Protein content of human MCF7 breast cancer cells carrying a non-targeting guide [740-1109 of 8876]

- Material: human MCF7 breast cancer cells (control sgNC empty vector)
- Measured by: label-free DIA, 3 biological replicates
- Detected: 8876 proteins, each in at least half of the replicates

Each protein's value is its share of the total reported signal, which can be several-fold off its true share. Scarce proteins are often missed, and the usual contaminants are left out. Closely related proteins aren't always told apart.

USP14 (Ubiquitin carboxyl-terminal hydrolase 14): 0.026%; DNAJB1 (DnaJ homolog subfamily B member 1): 0.026%; NUDCD1 (NudC domain-containing protein 1): 0.026%; LARS1 (Leucine--tRNA ligase, cytoplasmic): 0.026%; UQCRC2 (Cytochrome b-c1 complex subunit 2, mitochondrial): 0.026%; SYNGR2 (Synaptogyrin-2): 0.026%; THRAP3 (Thyroid hormone receptor-associated protein 3): 0.026%; NUDT21 (Cleavage and polyadenylation specificity factor subunit 5): 0.026%; MTHFD2 (Bifunctional methylenetetrahydrofolate dehydrogenase/cyclohydrolase, mitochondrial): 0.026%; RALY (RNA-binding protein Raly): 0.026%; TSFM (Elongation factor Ts, mitochondrial): 0.026%; TMSB4X (Thymosin beta-4): 0.026%; API5 (Apoptosis inhibitor 5): 0.025%; MSH6 (DNA mismatch repair protein Msh6): 0.025%; BZW1 (eIF5-mimic protein 2): 0.025%.
PSMD11 (26S proteasome non-ATPase regulatory subunit 11): 0.025%; PCMT1 (Protein-L-isoaspartate(D-aspartate) O-methyltransferase): 0.025%; MEPCE (7SK snRNA methylphosphate capping enzyme): 0.025%; RDX (Radixin): 0.025%; TMED5 (Transmembrane emp24 domain-containing protein 5): 0.025%; PFKM (ATP-dependent 6-phosphofructokinase, muscle type): 0.025%; HSP90AA5P (Putative heat shock protein HSP 90-alpha A5): 0.025%; PGAM1 (Phosphoglycerate mutase 1): 0.025%; CCAR2 (Cell cycle and apoptosis regulator protein 2): 0.025%; CSRP1 (Cysteine and glycine-rich protein 1): 0.025%; MCM6 (DNA replication licensing factor MCM6): 0.025%; KPNA2 (Importin subunit alpha-1): 0.025%; PREB (Guanine nucleotide-exchange factor SEC12): 0.025%; DHPS (Deoxyhypusine synthase): 0.025%; CNPY2 (Protein canopy homolog 2): 0.025%.
EIF3D (Eukaryotic translation initiation factor 3 subunit D): 0.025%; NEDD8 (Ubiquitin-like protein NEDD8): 0.025%; FLNB (Filamin-B): 0.025%; TXN (Thioredoxin): 0.024%; MRPL17 (Large ribosomal subunit protein bL17m): 0.024%; PFDN6 (Prefoldin subunit 6): 0.024%; SF3B4 (Splicing factor 3B subunit 4): 0.024%; MARS1 (Methionine--tRNA ligase, cytoplasmic): 0.024%; U2AF1 (Splicing factor U2AF 35 kDa subunit): 0.024%; ABHD11 (sn-1-specific diacylglycerol lipase ABHD11): 0.024%; NDUFS1 (NADH-ubiquinone oxidoreductase 75 kDa subunit, mitochondrial): 0.024%; SNRNP40 (U5 small nuclear ribonucleoprotein 40 kDa protein): 0.024%; MYOF (Myoferlin): 0.024%; JPT2 (Jupiter microtubule associated homolog 2): 0.024%; RABIF (Guanine nucleotide exchange factor MSS4): 0.024%.
TOP2B (DNA topoisomerase 2-beta): 0.024%; PKP2 (Plakophilin-2): 0.024%; CCDC6 (Coiled-coil domain-containing protein 6): 0.024%; RPL19 (Large ribosomal subunit protein eL19): 0.024%; PLIN3 (Perilipin-3): 0.024%; LRRC47 (Leucine-rich repeat-containing protein 47): 0.024%; PUM1 (Pumilio homolog 1): 0.024%; NAT10 (RNA cytidine acetyltransferase): 0.024%; ARPC1B (Actin-related protein 2/3 complex subunit 1B): 0.024%; SEC61A1 (Protein transport protein Sec61 subunit alpha isoform 1): 0.024%; LAP3 (Cytosol aminopeptidase): 0.024%; GLOD4 (Glyoxalase domain-containing protein 4): 0.024%; USP10 (Ubiquitin carboxyl-terminal hydrolase 10): 0.024%; PHF5A (PHD finger-like domain-containing protein 5A): 0.024%; RMDN1 (Regulator of microtubule dynamics protein 1): 0.024%.
KYNU (Kynureninase): 0.024%; RBM42 (RNA-binding protein 42): 0.024%; EIF2S2 (Eukaryotic translation initiation factor 2 subunit 2): 0.024%; TMA7 (Translation machinery-associated protein 7): 0.023%; MRPL51 (Large ribosomal subunit protein mL51): 0.023%; GCN1 (Stalled ribosome sensor GCN1): 0.023%; SRP14 (Signal recognition particle 14 kDa protein): 0.023%; VPS26A (Vacuolar protein sorting-associated protein 26A): 0.023%; CAPN1 (Calpain-1 catalytic subunit): 0.023%; SAFB (Scaffold attachment factor B1): 0.023%; GSPT1 (Eukaryotic peptide chain release factor GTP-binding subunit ERF3A): 0.023%; RPS28 (Small ribosomal subunit protein eS28): 0.023%; UQCRQ (Cytochrome b-c1 complex subunit 8): 0.023%; DARS2 (Aspartate--tRNA ligase, mitochondrial): 0.023%; RPL28 (Large ribosomal subunit protein eL28): 0.023%.
NASP (Nuclear autoantigenic sperm protein): 0.023%; S100P (Protein S100-P): 0.023%; SLC25A13 (Electrogenic aspartate/glutamate antiporter SLC25A13, mitochondrial): 0.023%; TARDBP (TAR DNA-binding protein 43): 0.023%; U2SURP (U2 snRNP-associated SURP motif-containing protein): 0.023%; GATAD2A (Transcriptional repressor p66-alpha): 0.023%; TM9SF3 (Transmembrane 9 superfamily member 3): 0.023%; DNAJC9 (DnaJ homolog subfamily C member 9): 0.023%; RPS5 (Small ribosomal subunit protein uS7): 0.023%; RPS7 (Small ribosomal subunit protein eS7): 0.023%; EMC6 (ER membrane protein complex subunit 6): 0.023%; DARS1 (Aspartate--tRNA ligase, cytoplasmic): 0.023%; PSMB3 (Proteasome subunit beta type-3): 0.023%; derp12 (DERP12 (Dermal papilla derived protein 12)): 0.023%; PIR (Pirin): 0.023%.
SLC25A11 (Mitochondrial 2-oxoglutarate/malate carrier protein): 0.023%; FKBP3 (Peptidyl-prolyl cis-trans isomerase FKBP3): 0.023%; NUDT5 (ADP-sugar pyrophosphatase): 0.023%; EIF3A (Eukaryotic translation initiation factor 3 subunit A): 0.023%; STT3B (Dolichyl-diphosphooligosaccharide--protein glycosyltransferase subunit STT3B): 0.023%; ATP6V1A (V-type proton ATPase catalytic subunit A): 0.023%; SCAMP3 (Secretory carrier-associated membrane protein 3): 0.023%; HMGCS1 (Hydroxymethylglutaryl-CoA synthase, cytoplasmic): 0.023%; CNPY3 (Protein canopy homolog 3): 0.022%; PCYT1A (Choline-phosphate cytidylyltransferase A): 0.022%; TIMM9 (Mitochondrial import inner membrane translocase subunit Tim9): 0.022%; METAP2 (Methionine aminopeptidase 2): 0.022%; AK1 (Adenylate kinase isoenzyme 1): 0.022%; TXNDC5 (Thioredoxin domain-containing protein 5): 0.022%; TXNDC12 (Thioredoxin domain-containing protein 12): 0.022%.
MKKS (Alternative protein MKKS): 0.022%; PUF60 (Poly(U)-binding-splicing factor PUF60): 0.022%; HSD17B10 (3-hydroxyacyl-CoA dehydrogenase type-2): 0.022%; AFG3L2 (Mitochondrial inner membrane m-AAA protease component AFG3L2): 0.022%; ANXA4 (Annexin A4): 0.022%; DNAJA3 (DnaJ homolog subfamily A member 3, mitochondrial): 0.022%; IDI1 (Isopentenyl-diphosphate Delta-isomerase 1): 0.022%; SEC24C (Protein transport protein Sec24C): 0.022%; MOB4 (MOB-like protein phocein): 0.022%; GLB1 (Beta-galactosidase): 0.022%; SLC25A1 (Tricarboxylate transport protein, mitochondrial): 0.022%; SEPTIN7 (Septin-7): 0.022%; MAT2B (Methionine adenosyltransferase 2 subunit beta): 0.022%; CDH1 (Cadherin-1): 0.022%; ABCF1 (ATP-binding cassette sub-family F member 1): 0.022%.
ATP1B3 (Sodium/potassium-transporting ATPase subunit beta-3): 0.022%; CAP1 (Adenylyl cyclase-associated protein 1): 0.022%; CD2BP2 (CD2 antigen cytoplasmic tail-binding protein 2): 0.022%; ALDH3A2 (Aldehyde dehydrogenase family 3 member A2): 0.022%; SURF4 (Surfeit locus protein 4): 0.022%; APEH (Acylamino-acid-releasing enzyme): 0.022%; IARS2 (Isoleucine--tRNA ligase, mitochondrial): 0.022%; PABPN1 (Polyadenylate-binding protein 2): 0.021%; SRP68 (Signal recognition particle subunit SRP68): 0.021%; PPP1R12A (Protein phosphatase 1 regulatory subunit 12A): 0.021%; ARL8B (ADP-ribosylation factor-like protein 8B): 0.021%; ISOC1 (Isochorismatase domain-containing protein 1): 0.021%; ALDH18A1 (Delta-1-pyrroline-5-carboxylate synthase): 0.021%; PSMC6 (26S proteasome regulatory subunit 10B): 0.021%; MYO9A (Unconventional myosin-IXa): 0.021%.
PMPCB (Mitochondrial-processing peptidase subunit beta): 0.021%; RRBP1 (Ribosome-binding protein 1): 0.021%; PPAT (Amidophosphoribosyltransferase): 0.021%; DPM1 (Dolichol-phosphate mannosyltransferase subunit 1): 0.021%; PRRC2C (Protein PRRC2C): 0.021%; AP2B1 (AP-2 complex subunit beta): 0.021%; ANP32A (Acidic leucine-rich nuclear phosphoprotein 32 family member A): 0.021%; S100A14 (Protein S100-A14): 0.021%; RRM2 (Ribonucleoside-diphosphate reductase subunit M2): 0.021%; PSMA3 (Proteasome subunit alpha type-3): 0.021%; DNM1L (Dynamin-1-like protein): 0.021%; XPO1 (Exportin-1): 0.021%; DDT (D-dopachrome decarboxylase): 0.021%; BAG6 (Large proline-rich protein BAG6): 0.021%; SNRPB (Small nuclear ribonucleoprotein-associated proteins B and B'): 0.021%.
TPD52L1 (Tumor protein D53): 0.021%; DLD (Dihydrolipoyl dehydrogenase, mitochondrial): 0.021%; COA4 (Cytochrome c oxidase assembly factor 4 homolog, mitochondrial): 0.021%; SRI (Sorcin): 0.021%; VDAC3 (Non-selective voltage-gated ion channel VDAC3): 0.021%; TCOF1 (Treacle protein): 0.021%; MCCC2 (Methylcrotonoyl-CoA carboxylase beta chain, mitochondrial): 0.021%; GTF2B (Transcription initiation factor IIB): 0.021%; UFD1 (Ubiquitin recognition factor in ER-associated degradation protein 1): 0.021%; ATP8 (ATP synthase protein 8): 0.021%; TUBG1 (Tubulin gamma-1 chain): 0.021%; MYDGF (Myeloid-derived growth factor): 0.021%; RNPS1 (RNA-binding protein with serine-rich domain 1): 0.021%; CHLSN (Protein cholesin): 0.021%; BSG (Basigin): 0.02%.
TPM1 (Tropomyosin alpha-1 chain): 0.02%; SPCS2 (Signal peptidase complex subunit 2): 0.02%; SEC23IP (SEC23-interacting protein): 0.02%; CDK1 (Cyclin-dependent kinase 1): 0.02%; ARPC5 (Actin-related protein 2/3 complex subunit 5): 0.02%; THEM6 (Protein THEM6): 0.02%; ASAH1 (Acid ceramidase): 0.02%; STT3A (Dolichyl-diphosphooligosaccharide--protein glycosyltransferase subunit STT3A): 0.02%; ELOC (Elongin-C): 0.02%; HEXA (Beta-hexosaminidase subunit alpha): 0.02%; PDCD10 (Programmed cell death protein 10): 0.02%; ACADSB (Short/branched chain specific acyl-CoA dehydrogenase, mitochondrial): 0.02%; CAD (Multifunctional protein CAD): 0.02%; GPD1L (Glycerol-3-phosphate dehydrogenase 1-like protein): 0.02%; ARHGDIA (Rho GDP-dissociation inhibitor 1): 0.02%.
TRIM25 (E3 ubiquitin/ISG15 ligase TRIM25): 0.02%; DYNC1H1 (Cytoplasmic dynein 1 heavy chain 1): 0.02%; SPTBN1 (Spectrin beta chain, non-erythrocytic 1): 0.02%; MRPS6 (Small ribosomal subunit protein bS6m): 0.02%; TPR (Nucleoprotein TPR): 0.02%; AIP (AH receptor-interacting protein): 0.02%; DERL1 (Derlin-1): 0.02%; PDCD6IP (Programmed cell death 6-interacting protein): 0.02%; WDR77 (Methylosome protein WDR77): 0.02%; GPD2 (Glycerol-3-phosphate dehydrogenase, mitochondrial): 0.02%; ACIN1 (Apoptotic chromatin condensation inducer in the nucleus): 0.02%; RAD23A (UV excision repair protein RAD23 homolog A): 0.02%; HNRNPA0 (Heterogeneous nuclear ribonucleoprotein A0): 0.02%; LMNB2 (Lamin-B2): 0.02%; CTSC (Dipeptidyl peptidase 1): 0.02%.
ZNF207 (BUB3-interacting and GLEBS motif-containing protein ZNF207): 0.02%; LCMT1 (Leucine carboxyl methyltransferase 1): 0.02%; SMC3 (Structural maintenance of chromosomes protein 3): 0.02%; AK3 (GTP:AMP phosphotransferase AK3, mitochondrial): 0.02%; SF3B1 (Splicing factor 3B subunit 1): 0.02%; SPR (Sepiapterin reductase): 0.02%; SUCLG2 (Succinate--CoA ligase [GDP-forming] subunit beta, mitochondrial): 0.02%; SELENBP1 (Methanethiol oxidase): 0.02%; UBFD1 (Ubiquitin domain-containing protein UBFD1): 0.02%; SMARCC2 (SWI/SNF complex subunit SMARCC2): 0.02%; MKI67 (Proliferation marker protein Ki-67): 0.02%; RANGAP1 (Ran GTPase-activating protein 1): 0.02%; GTPBP4 (GTP-binding protein 4): 0.02%; ARL2 (ADP-ribosylation factor-like protein 2): 0.019%; GALM (Galactose mutarotase): 0.019%.
PNP (Purine nucleoside phosphorylase): 0.019%; PITPNA (Phosphatidylinositol transfer protein alpha isoform): 0.019%; UACA (Uveal autoantigen with coiled-coil domains and ankyrin repeats): 0.019%; HNRNPUL1 (Heterogeneous nuclear ribonucleoprotein U-like protein 1): 0.019%; DENR (Density-regulated protein): 0.019%; SDHA (Succinate dehydrogenase [ubiquinone] flavoprotein subunit, mitochondrial): 0.019%; SMU1 (WD40 repeat-containing protein SMU1): 0.019%; RAB35 (Ras-related protein Rab-35): 0.019%; DTD1 (D-aminoacyl-tRNA deacylase 1): 0.019%; HEL-S-95n (Sorbitol dehydrogenase): 0.019%; GAR1 (H/ACA ribonucleoprotein complex subunit 1): 0.019%; ALDH9A1 (4-trimethylaminobutyraldehyde dehydrogenase): 0.019%; FUT8 (Alpha-(1,6)-fucosyltransferase): 0.019%; VAPB (Vesicle-associated membrane protein-associated protein B/C): 0.019%; CDC73 (Parafibromin): 0.019%.
UBAP2L (Ubiquitin-associated protein 2-like): 0.019%; CHERP (Calcium homeostasis endoplasmic reticulum protein): 0.019%; SCRIB (Protein scribble homolog): 0.019%; SMARCA5 (SWI/SNF-related matrix-associated actin-dependent regulator of chromatin subfamily A member 5): 0.019%; EIF3I (Eukaryotic translation initiation factor 3 subunit I): 0.019%; EMD (Emerin): 0.019%; RANBP1 (Ran-specific GTPase-activating protein): 0.019%; SRPRB (Signal recognition particle receptor subunit beta): 0.019%; CHCHD3 (MICOS complex subunit MIC19): 0.019%; UBE2V2 (Ubiquitin-conjugating enzyme E2 variant 2): 0.019%; ACOT13 (Acyl-coenzyme A thioesterase 13): 0.019%; CSDE1 (Cold shock domain-containing protein E1): 0.019%; NANS (N-acetylneuraminate-9-phosphate synthase): 0.019%; RRP12 (RRP12-like protein): 0.019%; UPF1 (Regulator of nonsense transcripts 1): 0.019%.
QARS1 (Glutamine--tRNA ligase): 0.019%; UMPS (Uridine 5'-monophosphate synthase): 0.019%; ALDH1B1 (Aldehyde dehydrogenase X, mitochondrial): 0.019%; SLC25A24 (Mitochondrial adenyl nucleotide antiporter SLC25A24): 0.019%; IST1 (IST1 homolog): 0.018%; LEMD2 (LEM domain-containing protein 2): 0.018%; USP7 (Ubiquitin carboxyl-terminal hydrolase 7): 0.018%; NUP98 (Nuclear pore complex protein Nup98-Nup96): 0.018%; GNL1 (Guanine nucleotide-binding protein-like 1): 0.018%; ESYT2 (Extended synaptotagmin-2): 0.018%; TARS2 (Threonine--tRNA ligase, mitochondrial): 0.018%; NCBP1 (Nuclear cap-binding protein subunit 1): 0.018%; ILVBL (2-hydroxyacyl-CoA lyase 2): 0.018%; WRNIP1 (ATPase WRNIP1): 0.018%; SARNP (SAP domain-containing ribonucleoprotein): 0.018%.
PHYKPL (5-phosphohydroxy-L-lysine phospho-lyase): 0.018%; ESYT1 (Extended synaptotagmin-1): 0.018%; LSM12 (Protein LSM12): 0.018%; FARSA (Phenylalanine--tRNA ligase alpha subunit): 0.018%; TOMM70 (Mitochondrial import receptor subunit TOM70): 0.018%; NIT2 (Omega-amidase NIT2): 0.018%; SON (Protein SON): 0.018%; ABI1 (Abl interactor 1): 0.018%; P4HA1 (Prolyl 4-hydroxylase subunit alpha-1): 0.018%; GNAI3 (Guanine nucleotide-binding protein G(i) subunit alpha-3): 0.018%; NDUFV1 (NADH dehydrogenase [ubiquinone] flavoprotein 1, mitochondrial): 0.018%; SNRPD1 (Small nuclear ribonucleoprotein Sm D1): 0.018%; ARPC5L (Actin-related protein 2/3 complex subunit 5-like protein): 0.018%; CARS1 (Cysteine--tRNA ligase, cytoplasmic): 0.018%; EEF1E1 (Eukaryotic translation elongation factor 1 epsilon-1): 0.018%.
TOR1AIP1 (Torsin-1A-interacting protein 1): 0.018%; NAPA (Alpha-soluble NSF attachment protein): 0.018%; DNM2 (Dynamin-2): 0.018%; GSTK1 (Glutathione S-transferase kappa 1): 0.018%; GRWD1 (Glutamate-rich WD repeat-containing protein 1): 0.018%; DSG2 (Desmoglein-2): 0.018%; PRPS1 (Ribose-phosphate pyrophosphokinase 1): 0.018%; DDX3X (ATP-dependent RNA helicase DDX3X): 0.018%; NDUFS3 (NADH dehydrogenase [ubiquinone] iron-sulfur protein 3, mitochondrial): 0.018%; MRPS16 (Small ribosomal subunit protein bS16m): 0.018%; IWS1 (Protein IWS1 homolog): 0.018%; ACTN1 (Alpha-actinin-1): 0.018%; SMC1A (Structural maintenance of chromosomes protein 1A): 0.018%; PSMD4 (26S proteasome non-ATPase regulatory subunit 4): 0.018%; SRP54 (Signal recognition particle subunit SRP54): 0.018%.
HMOX2 (Heme oxygenase 2): 0.018%; PTPA (Serine/threonine-protein phosphatase 2A activator): 0.018%; TMEM33 (Transmembrane protein 33): 0.018%; BCAS2 (Pre-mRNA-splicing factor SPF27): 0.018%; PTGES2 (Prostaglandin E synthase 2): 0.018%; CBX1 (Chromobox protein homolog 1): 0.018%; PSMD13 (26S proteasome non-ATPase regulatory subunit 13): 0.018%; RFC2 (Replication factor C subunit 2): 0.017%; TSN (Translin): 0.017%; SNX1 (Sorting nexin-1): 0.017%; RPL27 (Large ribosomal subunit protein eL27): 0.017%; CHD4 (Chromodomain-helicase-DNA-binding protein 4): 0.017%; CDK11B (Cyclin-dependent kinase 11B): 0.017%; CLINT1 (Clathrin interactor 1): 0.017%; XPO5 (Exportin-5): 0.017%.
CMPK1 (UMP-CMP kinase): 0.017%; CMBL (Carboxymethylenebutenolidase homolog): 0.017%; PHF21A (PHD finger protein 21A): 0.017%; MRPL11 (Large ribosomal subunit protein uL11m): 0.017%; RPL31 (Large ribosomal subunit protein eL31): 0.017%; MCM5 (DNA replication licensing factor MCM5): 0.017%; NRAS (GTPase NRas): 0.017%; ADSS2 (Adenylosuccinate synthetase isozyme 2): 0.017%; TSR1 (Pre-rRNA-processing protein TSR1 homolog): 0.017%; CMC2 (COX assembly mitochondrial protein 2 homolog): 0.017%; JPT1 (Jupiter microtubule associated homolog 1): 0.017%; AGA (N(4)-(beta-N-acetylglucosaminyl)-L-asparaginase): 0.017%; CCDC47 (PAT complex subunit CCDC47): 0.017%; CUTA (Protein CutA): 0.017%; VRK1 (Serine/threonine-protein kinase VRK1): 0.017%.
TM9SF2 (Transmembrane 9 superfamily member 2): 0.017%; UBA2 (SUMO-activating enzyme subunit 2): 0.017%; CARHSP1 (Calcium-regulated heat-stable protein 1): 0.017%; GCLC (Glutamate--cysteine ligase catalytic subunit): 0.017%; LUC7L2 (Putative RNA-binding protein Luc7-like 2): 0.017%; DDRGK1 (DDRGK domain-containing protein 1): 0.017%; TAPBP (Tapasin): 0.017%; DHCR24 (Delta(24)-sterol reductase): 0.017%; C11orf98 (Uncharacterized protein C11orf98): 0.017%; PGP (Glycerol-3-phosphate phosphatase): 0.017%; PRXL2A (Peroxiredoxin-like 2A): 0.017%; UBQLN1 (Ubiquilin-1): 0.017%; RAP2C (Ras-related protein Rap-2c): 0.017%; TRIP6 (Thyroid receptor-interacting protein 6): 0.017%; ERGIC1 (Endoplasmic reticulum-Golgi intermediate compartment protein 1): 0.017%.
EPCAM (Epithelial cell adhesion molecule): 0.017%; GNS (N-acetylglucosamine-6-sulfatase): 0.017%; BUB3 (Mitotic checkpoint protein BUB3): 0.017%; MRPS28 (Small ribosomal subunit protein bS1m): 0.017%; RAP1BL/RAP1B (Ras-related protein Rap-1b-like protein): 0.017%; ADISSP (Adipose-secreted signaling protein): 0.017%; TMCO1 (Calcium load-activated calcium channel): 0.017%; ERH (Enhancer of rudimentary homolog): 0.017%; PDCD5 (Programmed cell death protein 5): 0.017%; CAPRIN1 (Caprin-1): 0.017%; BOLA2 (BolA-like protein 2): 0.017%; UBE2E3 (Ubiquitin-conjugating enzyme E2 E3): 0.017%; ITPK1 (Inositol-tetrakisphosphate 1-kinase): 0.017%; TIMM44 (Mitochondrial import inner membrane translocase subunit TIM44): 0.017%; DNAJC2 (DnaJ homolog subfamily C member 2): 0.017%.
CYB5R1 (NADH-cytochrome b5 reductase 1): 0.017%; RRP9 (U3 small nucleolar RNA-interacting protein 2): 0.017%; PLEKHF2 (Pleckstrin homology domain-containing family F member 2): 0.016%; SRSF6 (Serine/arginine-rich splicing factor 6): 0.016%; TMED10 (Transmembrane emp24 domain-containing protein 10): 0.016%; SARS1 (Serine--tRNA ligase, cytoplasmic): 0.016%; ATP6V0D1 (V-type proton ATPase subunit d 1): 0.016%; YME1L1 (ATP-dependent zinc metalloprotease YME1L1): 0.016%; TBCB (Tubulin-folding cofactor B): 0.016%; ERO1A (ERO1-like protein alpha): 0.016%; SDHB (Succinate dehydrogenase [ubiquinone] iron-sulfur subunit, mitochondrial): 0.016%; USP9X (Ubiquitin carboxyl-terminal hydrolase 9X): 0.016%; MUC1 (Mucin-1): 0.016%; PSMB7 (Proteasome subunit beta type-7): 0.016%; TFG (Protein TFG): 0.016%.
RCL1 (RNA 3'-terminal phosphate cyclase-like protein): 0.016%; TCERG1 (Transcription elongation regulator 1): 0.016%; PURA (Transcriptional activator protein Pur-alpha): 0.016%; CHMP4B (Charged multivesicular body protein 4b): 0.016%; AP3B1 (AP-3 complex subunit beta-1): 0.016%; ELOB (Elongin-B): 0.016%; RANBP2 (E3 SUMO-protein ligase RanBP2): 0.016%; TMA16 (Translation machinery-associated protein 16): 0.016%; NAGK (N-acetyl-D-glucosamine kinase): 0.016%; TKFC (Triokinase/FMN cyclase): 0.016%.